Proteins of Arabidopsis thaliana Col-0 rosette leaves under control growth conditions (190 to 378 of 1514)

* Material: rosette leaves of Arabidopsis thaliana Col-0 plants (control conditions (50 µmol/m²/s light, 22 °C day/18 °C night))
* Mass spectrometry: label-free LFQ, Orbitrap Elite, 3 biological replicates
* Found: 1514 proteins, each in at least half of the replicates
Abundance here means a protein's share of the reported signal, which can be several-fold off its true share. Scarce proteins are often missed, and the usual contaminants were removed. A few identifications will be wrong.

* RPS21B – Small ribosomal subunit protein eS21z [0.066%]
* ACBP6 – Acyl-CoA-binding domain-containing protein 6 [0.065%]
* METK4 – S-adenosylmethionine synthase 4 [0.065%]
* At5g02160 – unknown protein [0.064%]
* BIP1 – Heat shock 70 kDa protein BIP1 [0.064%]
* RPL12A – Large ribosomal subunit protein uL11z [0.063%]
* OASA1 – Cysteine synthase 1 [0.063%]
* At1g78830 – EP1-like glycoprotein 2 [0.062%]
* FDH1 – Formate dehydrogenase, chloroplastic/mitochondrial [0.062%]
* GRF1 – 14-3-3-like protein GF14 chi [0.062%]
* CYS6 – Cysteine proteinase inhibitor 6 [0.061%]
* RPS16C/RPS16A/RPS16B – Small ribosomal subunit protein uS9x [0.061%]
* VHA-B1 – V-type proton ATPase subunit B1 [0.061%]
* NDPK2 – Nucleoside diphosphate kinase II, chloroplastic [0.061%]
* ADH2 – Alcohol dehydrogenase class-3 [0.061%]
* RPS19C/RPS19B – Small ribosomal subunit protein eS19x [0.06%]
* At4g37300 – maternal effect embryo arrest 59 [0.06%]
* SHM4 – Serine hydroxymethyltransferase 4 [0.059%]
* PDIL1-1 – Protein disulfide isomerase-like 1-1 [0.059%]
* TIG – Trigger factor-like protein TIG, Chloroplastic [0.059%]
* IIL1 – 3-isopropylmalate dehydratase large subunit, chloroplastic [0.059%]
* DHAR3 – Glutathione S-transferase DHAR3, chloroplastic [0.059%]
* NIT1 – Nitrilase 1 [0.058%]
* RGGB – RGG repeats nuclear RNA binding protein B [0.058%]
* MLP43 – MLP-like protein 43 [0.058%]
* HSP90-5 – Heat shock protein 90-5, chloroplastic [0.058%]
* SAHH1 – Adenosylhomocysteinase 1 [0.058%]
* CBBY – CBBY-like protein [0.058%]
* FTSH2 – ATP-dependent zinc metalloprotease FTSH 2, chloroplastic [0.057%]
* THF1 – Protein THYLAKOID FORMATION 1, chloroplastic [0.057%]
* HCF136 – Photosystem II stability/assembly factor HCF136, chloroplastic [0.056%]
* RPS20A – Small ribosomal subunit protein uS10z/uS10x [0.055%]
* DEGP1 – Protease Do-like 1, chloroplastic [0.055%]
* PRF1 – Profilin-1 [0.055%]
* PORC – Protochlorophyllide reductase C, chloroplastic [0.055%]
* CHLI1 – Magnesium-chelatase subunit ChlI-1, chloroplastic [0.054%]
* PREP1 – Presequence protease 1, chloroplastic/mitochondrial [0.053%]
* RPL22B – Large ribosomal subunit protein eL22z [0.053%]
* KAS1 – 3-oxoacyl-[acyl-carrier-protein] synthase I, chloroplastic [0.052%]
* PNSL4 – Photosynthetic NDH subunit of lumenal location 4, chloroplastic [0.052%]
* RPS21C – Small ribosomal subunit protein eS21y [0.052%]
* At5g12960 – Putative glycosyl hydrolase of unknown function (DUF1680) [0.052%]
* CP29A – 29 kDa ribonucleoprotein, chloroplastic [0.052%]
* GRXC2 – Glutaredoxin-C2 [0.051%]
* CYP19-2 – Peptidyl-prolyl cis-trans isomerase CYP19-2 [0.051%]
* At2g44920 – Thylakoid lumenal 15 kDa protein 1, chloroplastic [0.051%]
* RPS15A/RPS15D – Small ribosomal subunit protein uS19u [0.051%]
* RPL9B – Large ribosomal subunit protein uL6z/uL6y [0.049%]
* LTA2 – Dihydrolipoyllysine-residue acetyltransferase component 4 of pyruvate dehydrogenase complex, chloroplastic [0.049%]
* At1g29660 – GDSL esterase/lipase At1g29660 [0.049%]
* CYFBP – Fructose-1,6-bisphosphatase, cytosolic [0.048%]
* TCTP1 – Translationally-controlled tumor protein 1 [0.048%]
* GLYK – D-glycerate 3-kinase, chloroplastic [0.048%]
* SDH – Sorbitol dehydrogenase [0.047%]
* At2g21870 – Probable ATP synthase 24 kDa subunit, mitochondrial [0.047%]
* HSP70-15 – Heat shock 70 kDa protein 15 [0.047%]
* FUM2 – Fumarate hydratase 2 [0.047%]
* SSU1 – 3-isopropylmalate dehydratase small subunit 1 [0.047%]
* UGP2 – UTP--glucose-1-phosphate uridylyltransferase 2 [0.047%]
* ARGAH2 – Arginase 2, chloroplastic/mitochondrial [0.046%]
* AOC2 – Allene oxide cyclase 2, chloroplastic [0.046%]
* CAD7 – Cinnamyl alcohol dehydrogenase 7 [0.046%]
* RPL9 – Large ribosomal subunit protein bL9c [0.045%]
* AT3G23600 – alpha/beta-Hydrolases superfamily protein [0.045%]
* At5g14910 – Heavy metal transport/detoxification superfamily protein [0.045%]
* HSP70-7 – Heat shock 70 kDa protein 7, chloroplastic [0.045%]
* AT2G26340 – unknown protein [0.045%]
* VIPP1 – Membrane-associated protein VIPP1, chloroplastic [0.045%]
* NDK1 – Nucleoside diphosphate kinase 1 [0.045%]
* EIF4A1 – Eukaryotic initiation factor 4A-1 [0.045%]
* THFS – Formate--tetrahydrofolate ligase [0.045%]
* GSA2 – Glutamate-1-semialdehyde 2,1-aminomutase 2, chloroplastic [0.044%]
* CAC3 – Acetyl-coenzyme A carboxylase carboxyl transferase subunit alpha, chloroplastic [0.044%]
* TUBB5 – Tubulin beta-5 chain [0.043%]
* THI1 – Thiamine thiazole synthase, chloroplastic [0.043%]
* rps5 – Small ribosomal subunit protein uS5c [0.043%]
* ASNAP2 – Alpha-soluble NSF attachment protein 2 [0.043%]
* At2g35410 – RNA-binding (RRM/RBD/RNP motifs) family protein [0.043%]
* RPL31 – Large ribosomal subunit protein bL31c [0.043%]
* GRP3 – Glycine-rich protein 3 [0.043%]
* MSRB2 – Peptide methionine sulfoxide reductase B2, chloroplastic [0.042%]
* MPPbeta – Probable mitochondrial-processing peptidase subunit beta, mitochondrial [0.042%]
* RPS12C – Small ribosomal subunit protein eS12y [0.042%]
* ALEU – Thiol protease aleurain [0.041%]
* IMDH1 – 3-isopropylmalate dehydrogenase 1, chloroplastic [0.04%]
* PER34 – Peroxidase 34 [0.04%]
* MSD1 – Superoxide dismutase [Mn] 1, mitochondrial [0.04%]
* PPD5 – PsbP domain-containing protein 5, chloroplastic [0.04%]
* FTRC – Ferredoxin-thioredoxin reductase catalytic chain, chloroplastic [0.04%]
* GSTF9 – Glutathione S-transferase F9 [0.04%]
* PSBR – Photosystem II 10 kDa polypeptide, chloroplastic [0.04%]
* RPL24 – Large ribosomal subunit protein uL24c [0.04%]
* AT5G17710.1 – Co-chaperone GrpE family protein [0.04%]
* ADG2 – Glucose-1-phosphate adenylyltransferase large subunit 1, chloroplastic [0.039%]
* MDAR1 – Monodehydroascorbate reductase 1, peroxisomal [0.039%]
* CHLI2 – Magnesium-chelatase subunit ChlI-2, chloroplastic [0.039%]
* HSP90-3 – Heat shock protein 90-3 [0.038%]
* At1g30230 – Elongation factor 1-delta 1 [0.038%]
* TL20.3 – Thylakoid lumenal protein TL20.3, chloroplastic [0.038%]
* PLAT1 – PLAT domain-containing protein 1 [0.038%]
* CYP37 – Peptidyl-prolyl cis-trans isomerase CYP37, chloroplastic [0.037%]
* BCA4 – Beta carbonic anhydrase 4 [0.037%]
* PAB4 – Polyadenylate-binding protein 4 [0.037%]
* LPD2 – Dihydrolipoyl dehydrogenase 2, chloroplastic [0.037%]
* MTHFR1 – Methylenetetrahydrofolate reductase (NADH) 1 [0.036%]
* CBSX3 – CBS domain-containing protein CBSX3, mitochondrial [0.036%]
* PHS2 – Alpha-glucan phosphorylase 2, cytosolic [0.036%]
* At1g54780 – UPF0603 protein At1g54780, chloroplastic [0.036%]
* At5g11420/DGR2 – BIIDXI-like protein At5g11420 [0.036%]
* AT1G17100.1 – SOUL heme-binding family protein [0.036%]
* PPC2 – Phosphoenolpyruvate carboxylase 2 [0.036%]
* PDIL2-1 – Protein disulfide-isomerase like 2-1 [0.035%]
* GAD2 – Glutamate decarboxylase 2 [0.035%]
* HEMB1 – Delta-aminolevulinic acid dehydratase 1, chloroplastic [0.035%]
* ACO3 – Aconitate hydratase 3, mitochondrial [0.035%]
* At1g75040 – Pathogenesis-related protein 5 [0.035%]
* TPP2 – Tripeptidyl-peptidase 2 [0.035%]
* TUBB4 – Tubulin beta-4 chain [0.035%]
* HSP90-7 – Endoplasmin homolog [0.035%]
* CAC2 – Biotin carboxylase, chloroplastic [0.035%]
* CURT1B – Protein CURVATURE THYLAKOID 1B, chloroplastic [0.034%]
* At1g23190 – Probable phosphoglucomutase, cytoplasmic 1 [0.034%]
* GPX6 – Probable phospholipid hydroperoxide glutathione peroxidase 6, mitochondrial [0.034%]
* CYP19-3 – Peptidyl-prolyl cis-trans isomerase CYP19-3 [0.034%]
* At2g19940 – Probable N-acetyl-gamma-glutamyl-phosphate reductase, chloroplastic [0.034%]
* CYSC1 – Bifunctional L-3-cyanoalanine synthase/cysteine synthase C1, mitochondrial [0.033%]
* RPT5A/RPT5B – 26S proteasome regulatory subunit 6A homolog A [0.033%]
* VDE1 – Violaxanthin de-epoxidase, chloroplastic [0.033%]
* CML13 – Probable calcium-binding protein CML13 [0.033%]
* PSAH1/PSAH2 – Photosystem I reaction center subunit VI-1, chloroplastic [0.033%, seen in 2 of 3]
* PAB8 – Polyadenylate-binding protein 8 [0.033%]
* EMB1467 – NADH dehydrogenase [ubiquinone] iron-sulfur protein 1, mitochondrial [0.033%]
* QCR7-1 – Cytochrome b-c1 complex subunit 7-1, mitochondrial [0.033%]
* AT3G53990.1 – Adenine nucleotide alpha hydrolases-like superfamily protein [0.033%]
* FKBP16-4 – Peptidyl-prolyl cis-trans isomerase FKBP16-4, chloroplastic [0.033%]
* CSD1 – Superoxide dismutase [Cu-Zn] 1 [0.032%]
* HPR – Glycerate dehydrogenase HPR, peroxisomal [0.032%]
* RPS16-1 – Small ribosomal subunit protein bS16cy [0.032%]
* NADP-ME2 – NADP-dependent malic enzyme 2 [0.032%]
* PATL2 – Patellin-2 [0.032%]
* CPN60B2 – Chaperonin 60 subunit beta 2, chloroplastic [0.031%]
* CHLM – Magnesium protoporphyrin IX methyltransferase, chloroplastic [0.031%]
* HSP70-10 – Heat shock 70 kDa protein 10, mitochondrial [0.031%]
* At3g13930 – Dihydrolipoyllysine-residue acetyltransferase component 2 of pyruvate dehydrogenase complex, mitochondrial [0.031%]
* CLPP4 – ATP-dependent Clp protease proteolytic subunit 4, chloroplastic [0.031%]
* PPOX1 – Protoporphyrinogen oxidase 1, chloroplastic [0.031%]
* RPL11 – Large ribosomal subunit protein uL11c [0.031%]
* FOLD2 – Bifunctional protein FolD 2 [0.031%]
* TIL – Temperature-induced lipocalin-1 [0.03%]
* At1g67280 – Probable lactoylglutathione lyase, chloroplastic [0.03%]
* TIC110 – Protein TIC110, chloroplastic [0.03%]
* AT2G21620 – Adenine nucleotide alpha hydrolases-like superfamily protein [0.03%]
* GLYR1 – Glyoxylate/succinic semialdehyde reductase 1 [0.03%]
* STR4 – Rhodanese-like domain-containing protein 4, chloroplastic [0.03%]
* APXS – L-ascorbate peroxidase S, chloroplastic/mitochondrial [0.03%]
* RPL6 – Large ribosomal subunit protein uL6c [0.03%]
* SPDSYN2 – Spermidine synthase 2 [0.029%]
* MPPalpha1/MPPalpha2 – Probable mitochondrial-processing peptidase subunit alpha-1, mitochondrial [0.029%]
* GLN1-2 – Glutamine synthetase cytosolic isozyme 1-2 [0.029%]
* CAS – Calcium sensing receptor, chloroplastic [0.029%]
* ASPG1 – Protein ASPARTIC PROTEASE IN GUARD CELL 1 [0.029%]
* PPC3-1.2 – Probable protein phosphatase 2C 20 [0.029%]
* PAE11 – Pectin acetylesterase 11 [0.029%]
* LHCB5 – Chlorophyll a-b binding protein CP26, chloroplastic [0.029%]
* PAP8 – Probable plastid-lipid-associated protein 8, chloroplastic [0.028%]
* PGDH1 – D-3-phosphoglycerate dehydrogenase 1, chloroplastic [0.028%]
* CPN10 – 10 kDa chaperonin, mitochondrial [0.028%]
* AIG2B – Protein AIG2 B [0.028%]
* ALDH2B4 – Aldehyde dehydrogenase family 2 member B4, mitochondrial [0.028%]
* CDSP32 – Thioredoxin-like protein CDSP32, chloroplastic [0.028%]
* At5g56260 – Putative 4-hydroxy-4-methyl-2-oxoglutarate aldolase 3 [0.028%]
* SBT1.4 – Subtilisin-like protease SBT1.4 [0.028%]
* AT3G23700.1 – Nucleic acid-binding proteins superfamily [0.028%]
* GRF5 – 14-3-3-like protein GF14 upsilon [0.028%]
* PAB2 – Polyadenylate-binding protein 2 [0.027%]
* At3g20820 – Leucine-rich repeat (LRR) family protein [0.027%]
* HSP70-9 – Heat shock 70 kDa protein 9, mitochondrial [0.027%]
* AT5G66530 – Galactose mutarotase-like superfamily protein [0.027%]
* CYP26-2 – Peptidyl-prolyl cis-trans isomerase CYP26-2, chloroplastic [0.027%]
* CFBP1 – Fructose-1,6-bisphosphatase 1, chloroplastic [0.027%]
* CYP28 – Peptidyl-prolyl cis-trans isomerase CYP28, chloroplastic [0.027%]
* PED1 – 3-ketoacyl-CoA thiolase 2, peroxisomal [0.027%]
* JAL35 – Jacalin-related lectin 35 [0.027%]
* PAD1 – Proteasome subunit alpha type-7-A [0.026%]
* CPEFG – Elongation factor G, chloroplastic [0.026%]
* At4g24830 – Argininosuccinate synthase, chloroplastic [0.026%]
* PBA1 – Proteasome subunit beta type-6 [0.026%]
* At4g28440 – Uncharacterized protein At4g28440 [0.026%]
* AED3 – Aspartyl protease AED3 [0.026%]